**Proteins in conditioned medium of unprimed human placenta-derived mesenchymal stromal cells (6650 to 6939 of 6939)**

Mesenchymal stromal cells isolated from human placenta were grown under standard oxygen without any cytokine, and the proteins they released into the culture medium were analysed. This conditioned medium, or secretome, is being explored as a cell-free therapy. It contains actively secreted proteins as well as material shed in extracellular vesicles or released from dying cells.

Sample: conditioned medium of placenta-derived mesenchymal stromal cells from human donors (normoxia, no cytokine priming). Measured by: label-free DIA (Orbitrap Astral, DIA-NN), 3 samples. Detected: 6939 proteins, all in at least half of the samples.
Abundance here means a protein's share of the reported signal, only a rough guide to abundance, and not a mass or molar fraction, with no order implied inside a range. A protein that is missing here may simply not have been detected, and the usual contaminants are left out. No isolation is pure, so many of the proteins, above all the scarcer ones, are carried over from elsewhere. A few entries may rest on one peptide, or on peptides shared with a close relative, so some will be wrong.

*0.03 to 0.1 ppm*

| Gene | Description | Usual location |
| --- | --- | --- |
| ACSS3 | Acyl-CoA synthetase short-chain family member 3, mitochondrial | mitochondrion |
| ACTMAP | Actin maturation protease | cytoplasm |
| ADAT3 | Probable inactive tRNA-specific adenosine deaminase-like protein 3 |  |
| AMOTL1 | Angiomotin-like protein 1 | cell junction and tight junction |
| AP4E1 | AP-4 complex subunit epsilon-1 | Golgi |
| AP4M1 | AP-4 complex subunit mu-1 | Golgi and early endosome |
| AP5B1 | AP-5 complex subunit beta-1 |  |
| APBB1 | Amyloid beta precursor protein binding family B member 1 | cell membrane and cytoplasm |
| ARMC5 | Armadillo repeat-containing protein 5 | nucleus and chromosome |
| ATAT1 | Alpha-tubulin N-acetyltransferase 1 | cytoplasm and membrane |
| ATG2B | Autophagy-related protein 2 homolog B | preautophagosomal structure membrane and lipid droplet |
| AUH | Methylglutaconyl-CoA hydratase, mitochondrial | mitochondrion |
| B3GNT8 | UDP-GlcNAc:betaGal beta-1,3-N-acetylglucosaminyltransferase 8 | Golgi |
| BBS1 | BBSome complex member BBS1 | cell projection and cilium membrane |
| BCL3 | B-cell lymphoma 3 protein | nucleus and cytoplasm |
| BTBD9 | BTB/POZ domain-containing protein 9 |  |
| C1orf52 | UPF0690 protein C1orf52 |  |
| C2orf49 | Ashwin | nucleus |
| C6orf89 | Bombesin receptor-activated protein C6orf89 | Golgi and midbody |
| CAAP1 | Caspase activity and apoptosis inhibitor 1 |  |
| CAMLG | Guided entry of tail-anchored proteins factor CAMLG | endoplasmic reticulum |
| CARD6 | Caspase recruitment domain-containing protein 6 |  |
| CASP2 | Caspase-2 |  |
| CBR4 | 3-oxoacyl-[acyl-carrier-protein] reductase | mitochondrion |
| CCDC9 | Coiled-coil domain-containing protein 9 |  |
| CCNB1 | G2/mitotic-specific cyclin-B1 | cytoplasm and nucleus |
| CCNL1 | Cyclin-L1 | nucleus and nucleoplasm |
| CDC42EP3 | Cdc42 effector protein 3 | endomembrane system and cytoplasm |
| CDR2L | Cerebellar degeneration-related protein 2-like |  |
| CGREF1 | Cell growth regulator with EF hand domain protein 1 | secreted |
| CHKA | Choline kinase alpha | cytoplasm and cytosol |
| CHTF18 | Chromosome transmission fidelity protein 18 homolog | nucleus |
| CMC2 | COX assembly mitochondrial protein 2 homolog | mitochondrion |
| CNEP1R1 | Nuclear envelope phosphatase-regulatory subunit 1 | nucleus and cytoplasm |
| COPRS | Coordinator of PRMT5 and differentiation stimulator | nucleus |
| CPNE7 | Copine-7 | cytoplasm and nucleus |
| CREB3L2 | Cyclic AMP-responsive element-binding protein 3-like protein 2 | endoplasmic reticulum and nucleus |
| CSGALNACT1 | Chondroitin sulfate N-acetylgalactosaminyltransferase 1 | Golgi |
| CTCF | Transcriptional repressor CTCF | nucleus and nucleoplasm |
| CTNNAL1 | Alpha-catulin | cytoplasm and cytoskeleton |
| CTU1 | Cytoplasmic tRNA 2-thiolation protein 1 | cytoplasm |
| CYB5R4 | Cytochrome b5 reductase 4 | endoplasmic reticulum |
| DCAF6 | DDB1- and CUL4-associated factor 6 | nucleus |
| DENND4B | DENN domain-containing protein 4B | Golgi |
| DENND6A | Protein DENND6A | recycling endosome and cytoplasm |
| DHRS11 | Dehydrogenase/reductase SDR family member 11 | secreted |
| DHX35 | Probable ATP-dependent RNA helicase DHX35 |  |
| DHX40 | Probable ATP-dependent RNA helicase DHX40 |  |
| DMXL1 | DmX-like protein 1 |  |
| DNTTIP1 | Deoxynucleotidyltransferase terminal-interacting protein 1 | nucleus |
| DOP1A | Protein DOP1A | Golgi |
| DOP1B | Protein DOP1B | early endosome membrane and Golgi |
| DPH6 | Diphthine--ammonia ligase |  |
| DPH7 | Diphthine methyltransferase |  |
| DPYS | Dihydropyrimidinase |  |
| DTNBP1 | Dysbindin | cytoplasm and cytoplasmic vesicle membrane |
| DUSP22 | Dual specificity protein phosphatase 22 | cytoplasm |
| DXO | Decapping and exoribonuclease protein | nucleus |
| EDA2R | Tumor necrosis factor receptor superfamily member 27 | membrane |
| EEF1AKMT2 | EEF1A lysine methyltransferase 2 | cytoplasm and nucleus |
| EEF2KMT | Protein-lysine N-methyltransferase EEF2KMT | cytoplasm |
| EFCAB14 | EF-hand calcium-binding domain-containing protein 14 |  |
| EIF4ENIF1 | Eukaryotic translation initiation factor 4E transporter | cytoplasm and p-body |
| EMC9 | ER membrane protein complex subunit 9 | endoplasmic reticulum |
| ENTR1 | Endosome-associated-trafficking regulator 1 | cytoplasm and early endosome |
| ERCC5 | DNA excision repair protein ERCC-5 | nucleus and chromosome |
| ESRRB | Steroid hormone receptor ERR2 | nucleus and cytoplasm |
| EVL | Ena/VASP-like protein | cytoplasm and cytoskeleton |
| EYA3 | Protein phosphatase EYA3 | cytoplasm and nucleus |
| F2R | Proteinase-activated receptor 1 | cell membrane |
| FAM120C | Constitutive coactivator of PPAR-gamma-like protein 2 |  |
| FAM8A1 | Protein FAM8A1 | membrane |
| FBXO28 | F-box only protein 28 | chromosome and centromere |
| FBXW9 | F-box/WD repeat-containing protein 9 |  |
| FOSL2 | Fos-related antigen 2 | nucleus |
| FOXP4 | Forkhead box protein P4 | nucleus |
| FUOM | Fucose mutarotase |  |
| GAS2L1 | GAS2-like protein 1 | cytoplasm and cytoskeleton |
| GCAT | 2-amino-3-ketobutyrate coenzyme A ligase, mitochondrial | mitochondrion and nucleus |
| GINS1 | DNA replication complex GINS protein PSF1 | nucleus and chromosome |
| GLI2 | Zinc finger protein GLI2 | nucleus and cytoplasm |
| GPN3 | GPN-loop GTPase 3 |  |
| GTF2H5 | General transcription factor IIH subunit 5 | nucleus and cytoplasm |
| HAUS5 | HAUS augmin-like complex subunit 5 | cytoplasm and cytoskeleton |
| HCFC2 | Host cell factor 2 | cytoplasm and nucleus |
| HIP1R | Huntingtin-interacting protein 1-related protein | cytoplasm and perinuclear region |
| HPS6 | BLOC-2 complex member HPS6 | microsome membrane and cytoplasm |
| HRH1 | Histamine H1 receptor | cell membrane |
| HSF1 | Heat shock factor protein 1 | nucleus and cytoplasm |
| IFT56 | Intraflagellar transport protein 56 | cell projection and cilium |
| IFT70B | Intraflagellar transport protein 70B | cell projection and cilium |
| INPP4A | Inositol polyphosphate-4-phosphatase type I A | early endosome membrane and recycling endosome membrane |
| INTS12 | Integrator complex subunit 12 | nucleus |
| IQSEC1 | IQ motif and SEC7 domain-containing protein 1 | cytoplasm and nucleus |
| ISCA2 | Iron-sulfur cluster assembly 2 homolog, mitochondrial | mitochondrion |
| ITPK1 | Inositol-tetrakisphosphate 1-kinase |  |
| JUN | Transcription factor Jun | nucleus |
| KAT7 | Histone acetyltransferase KAT7 | nucleus and chromosome |
| KDM1B | Lysine-specific histone demethylase 2 | nucleus and chromosome |
| KDM4B | Lysine-specific demethylase 4B | nucleus |
| KDM8 | Bifunctional peptidase and arginyl-hydroxylase JMJD5 | nucleus and chromosome |
| KLHL11 | Kelch-like protein 11 |  |
| KLHL36 | Kelch-like protein 36 |  |
| L1RE1 | LINE-1 retrotransposable element ORF1 protein | nucleus and nucleolus |
| LENG8 | Leukocyte receptor cluster member 8 |  |
| LIMD1 | LIM domain-containing protein 1 | cytoplasm and nucleus |
| LIMD2 | LIM domain-containing protein 2 | cytoplasm and nucleus |
| LMO4 | LIM domain transcription factor LMO4 |  |
| LYPD1 | Ly6/PLAUR domain-containing protein 1 | cell membrane |
| LYPD3 | Ly6/PLAUR domain-containing protein 3 | cell membrane |
| LYSMD2 | LysM and putative peptidoglycan-binding domain-containing protein 2 |  |
| MADD | MAP kinase-activating death domain protein | cell membrane and cytoplasm |
| MARF1 | Meiosis regulator and mRNA stability factor 1 | peroxisome |
| MASP2 | Mannan-binding lectin serine protease 2 | secreted |
| MCUR1 | Mitochondrial calcium uniporter regulator 1 | mitochondrion |
| MDFIC | MyoD family inhibitor domain-containing protein | nucleus and nucleolus |
| MED18 | Mediator of RNA polymerase II transcription subunit 18 | nucleus |
| MEN1 | Menin | nucleus |
| MENT | Protein MENT | secreted |
| METTL2B | tRNA N(3)-cytidine methyltransferase METTL2B | cytoplasm |
| MICU3 | Calcium uptake protein 3, mitochondrial | mitochondrion |
| MINDY2 | Ubiquitin carboxyl-terminal hydrolase MINDY-2 |  |
| MMAB | Corrinoid adenosyltransferase MMAB | mitochondrion |
| MPC1 | Mitochondrial pyruvate carrier 1 | mitochondrion |
| MRPS18C | Small ribosomal subunit protein bS18m | mitochondrion |
| MRTFA | Myocardin-related transcription factor A | cytoplasm and nucleus |
| MTFMT | Methionyl-tRNA formyltransferase, mitochondrial | mitochondrion |
| MTMR10 | Myotubularin-related protein 10 |  |
| NADK | NAD kinase |  |
| NDRG4 | Protein NDRG4 | cytoplasm and cytosol |
| NDUFAF8 | NADH dehydrogenase [ubiquinone] 1 alpha subcomplex assembly factor 8 | mitochondrion |
| NHSL1 | NHS-like protein 1 |  |
| NICOL1 | NELL2-interacting cell ontogeny regulator 1 | secreted and cytoplasm |
| NOL7 | U3 small nucleolar RNA-associated protein NOL7 | nucleus and nucleolus |
| NR2C2 | Nuclear receptor subfamily 2 group C member 2 | nucleus |
| NSUN4 | 5-cytosine rRNA methyltransferase NSUN4 | mitochondrion |
| NUBPL | Iron-sulfur cluster transfer protein NUBPL | mitochondrion |
| NUDT12 | NAD-capped RNA hydrolase NUDT12 | cytoplasm and peroxisome |
| OFD1 | Centriole and centriolar satellite protein OFD1 | cytoplasm and cytoskeleton |
| OTUB2 | Ubiquitin thioesterase OTUB2 |  |
| P4HTM | Transmembrane prolyl 4-hydroxylase | endoplasmic reticulum |
| PAAT | ATPase PAAT | cytoplasm and mitochondrion |
| PANK2 | Pantothenate kinase 2, mitochondrial | mitochondrion and nucleus |
| PARD3B | Partitioning defective 3 homolog B | endomembrane system and cell junction |
| PBLD | Phenazine biosynthesis-like domain-containing protein |  |
| PCF11 | Pre-mRNA cleavage complex 2 protein Pcf11 | nucleus |
| PCNT | Pericentrin | cytoplasm and cytoskeleton |
| PEX7 | Peroxisomal targeting signal 2 receptor | cytoplasm and cytosol |
| PGS1 | CDP-diacylglycerol--glycerol-3-phosphate 3-phosphatidyltransferase, mitochondrial | mitochondrion |
| PHACTR2 | Phosphatase and actin regulator 2 | membrane |
| PHF2 | Lysine-specific demethylase PHF2 | nucleus and nucleolus |
| PI4K2B | Phosphatidylinositol 4-kinase type 2-beta | cytoplasm and cytosol |
| PLA2G2D | Group IID secretory phospholipase A2 | secreted |
| PLK1 | Serine/threonine-protein kinase PLK1 | nucleus and chromosome |
| PLXNA4 | Plexin-A4 | cell membrane |
| PLXNB1 | Plexin-B1 | cell membrane and secreted |
| PNMA1 | Paraneoplastic antigen Ma1 | nucleus and nucleolus |
| PPP1R37 | Protein phosphatase 1 regulatory subunit 37 |  |
| PPP1R3D | Protein phosphatase 1 regulatory subunit 3D |  |
| PPTC7 | Protein phosphatase PTC7 homolog | mitochondrion |
| PTPRB | Receptor-type tyrosine-protein phosphatase beta | membrane |
| RDH13 | Retinol dehydrogenase 13 | mitochondrion |
| REPIN1 | DNA-binding protein REPIN1 | nucleus and cytoplasm |
| RGS12 | Regulator of G-protein signaling 12 | nucleus and cytoplasm |
| RNF113A | E3 ubiquitin-protein ligase RNF113A | nucleus |
| RUFY3 | Protein RUFY3 | cytoplasm and endomembrane system |
| SCAF11 | Protein SCAF11 | nucleus |
| SECISBP2L | Selenocysteine insertion sequence-binding protein 2-like |  |
| SEPSECS | O-phosphoseryl-tRNA(Sec) selenium transferase | cytoplasm |
| SETD1A | Histone-lysine N-methyltransferase SETD1A | nucleus and chromosome |
| SH3BP5L | SH3 domain-binding protein 5-like |  |
| SHC3 | SHC-transforming protein 3 |  |
| SHCBP1 | SHC SH2 domain-binding protein 1 | midbody and cytoplasm |
| SIK3 | Serine/threonine-protein kinase SIK3 | cytoplasm |
| SLC25A15 | Mitochondrial ornithine transporter 1 | mitochondrion |
| SLC39A11 | Zinc transporter ZIP11 | cell membrane and nucleus |
| SLC7A6OS | Probable RNA polymerase II nuclear localization protein SLC7A6OS | cytoplasm and nucleus |
| SMG7 | Nonsense-mediated mRNA decay factor SMG7 | cytoplasm and nucleus |
| SMUG1 | Single-strand selective monofunctional uracil DNA glycosylase | nucleus |
| SNX14 | Sorting nexin-14 | lysosome and late endosome membrane |
| SP1 | Transcription factor Sp1 | nucleus and cytoplasm |
| SP3 | Transcription factor Sp3 | nucleus and pml body |
| SPHK2 | Sphingosine kinase 2 | cytoplasm and nucleus |
| SPRING1 | SREBP regulating gene protein | Golgi |
| SSBP4 | Single-stranded DNA-binding protein 4 | nucleus |
| ST6GALNAC4 | Alpha-N-acetyl-neuraminyl-2,3-beta-galactosyl-1,3-N-acetyl-galactosaminide alpha-2,6-sialyltransferase | Golgi |
| STARD4 | StAR-related lipid transfer protein 4 |  |
| STARD7 | StAR-related lipid transfer protein 7, mitochondrial | mitochondrion |
| STK16 | Serine/threonine-protein kinase 16 | cytoplasm and perinuclear region |
| STX3 | Syntaxin-3 | apical cell membrane and nucleus |
| TAF7 | Transcription initiation factor TFIID subunit 7 | nucleus |
| TAF8 | Transcription initiation factor TFIID subunit 8 | nucleus and cytoplasm |
| TARBP1 | tRNA (guanosine(18)-2'-O)-methyltransferase TARBP1 |  |
| TARBP2 | RISC-loading complex subunit TARBP2 | cytoplasm and perinuclear region |
| TARS2 | Threonine--tRNA ligase, mitochondrial | mitochondrion |
| TASOR | Protein TASOR | nucleus and chromosome |
| TBC1D20 | TBC1 domain family member 20 | membrane |
| TBC1D7 | TBC1 domain family member 7 | lysosome and cytoplasmic vesicle |
| TBL1X | F-box-like/WD repeat-containing protein TBL1X | nucleus |
| TBPL1 | TATA box-binding protein-like 1 | cytoplasm and nucleus |
| TDP2 | Tyrosyl-DNA phosphodiesterase 2 | nucleus and pml body |
| TECPR1 | Tectonin beta-propeller repeat-containing protein 1 | cytoplasmic vesicle and autophagosome membrane |
| TMCC3 | Transmembrane and coiled-coil domain protein 3 | endoplasmic reticulum |
| TMEM247 | Transmembrane protein 247 | membrane |
| TMEM98 | Transmembrane protein 98 | cell membrane and secreted |
| TRABD | TraB domain-containing protein |  |
| TRAPPC14 | Trafficking protein particle complex subunit 14 | cytoplasm and cytoskeleton |
| TRIM24 | Transcription intermediary factor 1-alpha | nucleus and cytoplasm |
| TRPC4AP | Short transient receptor potential channel 4-associated protein | cytoplasm and perinuclear region |
| UBE2E1 | Ubiquitin-conjugating enzyme E2 E1 | nucleus |
| UBE2F | NEDD8-conjugating enzyme UBE2F |  |
| UNC119 | Protein unc-119 homolog A | cytoplasm and cytoskeleton |
| USP28 | Ubiquitin carboxyl-terminal hydrolase 28 | nucleus and nucleoplasm |
| USP35 | Ubiquitin carboxyl-terminal hydrolase 35 | cytoplasm and mitochondrion |
| UTP11 | Probable U3 small nucleolar RNA-associated protein 11 | nucleus and nucleolus |
| VAMP2 | Vesicle-associated membrane protein 2 | cytoplasmic vesicle and secretory vesicle |
| WAC | WW domain-containing adapter protein with coiled-coil | nucleus |
| WASF3 | Actin-binding protein WASF3 | cytoplasm and cytoskeleton |
| WBP4 | WW domain-binding protein 4 | nucleus |
| WDCP | WD repeat and coiled-coil-containing protein |  |
| WDFY2 | WD repeat and FYVE domain-containing protein 2 | endosome and early endosome |
| WDHD1 | WD repeat and HMG-box DNA-binding protein 1 | nucleus and nucleoplasm |
| WRNIP1 | ATPase WRNIP1 | nucleus and cytoplasm |
| WWP2 | NEDD4-like E3 ubiquitin-protein ligase WWP2 | nucleus |
| XPR1 | Solute carrier family 53 member 1 | cell membrane |
| YBEY | Endoribonuclease YbeY | nucleus |
| ZC3H11A | Zinc finger CCCH domain-containing protein 11A | nucleus |
| ZDHHC18 | Palmitoyltransferase ZDHHC18 | Golgi |
| ZFYVE19 | Abscission/NoCut checkpoint regulator | cytoplasm and cytoskeleton |
| ZFYVE26 | Zinc finger FYVE domain-containing protein 26 | cytoplasm and cytoskeleton |
| ZNF687 | Zinc finger protein 687 | cytoplasm and nucleus |

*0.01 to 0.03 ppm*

| Gene | Name | Usual location |
| --- | --- | --- |
| ADGRF4 | Adhesion G protein-coupled receptor F4 | membrane |
| ANKRD27 | Ankyrin repeat domain-containing protein 27 | early endosome and late endosome |
| ATG13 | Autophagy-related protein 13 | cytoplasm and cytosol |
| C15orf40 | UPF0235 protein C15orf40 |  |
| C2orf69 | Mitochondrial protein C2orf69 | mitochondrion |
| C8orf33 | UPF0488 protein C8orf33 |  |
| CRCP | DNA-directed RNA polymerase III subunit RPC9 | nucleus and cell membrane |
| DNAAF2 | Protein kintoun | cytoplasm and dynein axonemal particle |
| DVL1 | Segment polarity protein dishevelled homolog DVL-1 | cell membrane and cytoplasm |
| E2F4 | Transcription factor E2F4 | nucleus |
| EIF5A2 | Eukaryotic translation initiation factor 5A-2 | cytoplasm and nucleus |
| FCSK | L-fucose kinase |  |
| FEM1B | Protein fem-1 homolog B | cytoplasm and nucleus |
| HMG20B | SWI/SNF-related matrix-associated actin-dependent regulator of chromatin subfamily E member 1-related | nucleus and chromosome |
| HUS1 | Checkpoint protein HUS1 | nucleus and cytoplasm |
| IFT122 | Intraflagellar transport protein 122 homolog | cell projection and cilium |
| KHNYN | Protein KHNYN |  |
| KIAA1143 | Uncharacterized protein KIAA1143 |  |
| KXD1 | KxDL motif-containing protein 1 | lysosome |
| LIN7A | Protein lin-7 homolog A | cell membrane and basolateral cell membrane |
| MED21 | Mediator of RNA polymerase II transcription subunit 21 | nucleus |
| MEGF9 | Multiple epidermal growth factor-like domains protein 9 | membrane |
| MGME1 | Mitochondrial genome maintenance exonuclease 1 | mitochondrion |
| MMADHC | Cobalamin trafficking protein CblD | cytoplasm and mitochondrion |
| N4BP1 | NEDD4-binding protein 1 | cytoplasm and cytosol |
| NAT9 | Alpha/beta-tubulin-N-acetyltransferase 9 |  |
| NCAPD3 | Condensin-2 complex subunit D3 | nucleus |
| NVL | Nuclear valosin-containing protein-like | nucleus and nucleoplasm |
| OSBPL10 | Oxysterol-binding protein-related protein 10 | cytoplasm and cytoskeleton |
| OSTM1 | Osteopetrosis-associated transmembrane protein 1 | lysosome |
| PDE4D | 3',5'-cyclic-AMP phosphodiesterase 4D | apical cell membrane and cytoplasm |
| RAB3A | Ras-related protein Rab-3A | cytoplasm and cytosol |
| RBM15B | Putative RNA-binding protein 15B | nucleus and nucleoplasm |
| RC3H1 | Roquin-1 | cytoplasm and p-body |
| ROBO2 | Roundabout homolog 2 | membrane |
| ROMO1 | Reactive oxygen species modulator 1 | mitochondrion |
| RTN1 | Reticulon-1 | endoplasmic reticulum and Golgi |
| RTN4IP1 | NAD(P)H oxidoreductase RTN4IP1, mitochondrial | mitochondrion |
| RTTN | Rotatin | cytoplasm and cytoskeleton |
| SCAPER | S phase cyclin A-associated protein in the endoplasmic reticulum | endoplasmic reticulum and nucleus |
| SFT2D3 | Vesicle transport protein SFT2C | membrane |
| SLCO3A1 | Solute carrier organic anion transporter family member 3A1 | basolateral cell membrane and apical cell membrane |
| SNIP1 | Smad nuclear-interacting protein 1 | nucleus |
| SPG11 | Spatacsin | cytoplasm and cytosol |
| SPRED3 | Sprouty-related, EVH1 domain-containing protein 3 | cell membrane |
| SVIP | Small VCP/p97-interacting protein | membrane and smooth endoplasmic reticulum membrane |
| TBC1D1 | TBC1 domain family member 1 | nucleus |
| TGFBR1 | TGF-beta receptor type-1 | cell membrane and cell junction |
| TSPAN15 | Tetraspanin-15 | cell membrane and late endosome membrane |
| TSPAN31 | Tetraspanin-31 | membrane |
| TUBB8 | Tubulin beta-8 chain | cytoplasm and cytoskeleton |
| YJU2 | Splicing factor YJU2 | nucleus |
| ZBED1 | E3 SUMO-protein ligase ZBED1 | nucleus and pml body |
| ZNF787 | Zinc finger protein 787 | nucleus |

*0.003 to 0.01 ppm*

| Gene name | Protein | Usual location |
| --- | --- | --- |
| ARL4C | ADP-ribosylation factor-like protein 4C | cell projection and filopodium |
| GSTCD | Glutathione S-transferase C-terminal domain-containing protein | cytoplasm |
| KIF3C | Kinesin-like protein KIF3C | cytoplasm and cytoskeleton |
| SLC36A4 | Neutral amino acid uniporter 4 | lysosome |
| WASH4P | Putative WAS protein family homolog 4 | early endosome membrane and recycling endosome membrane |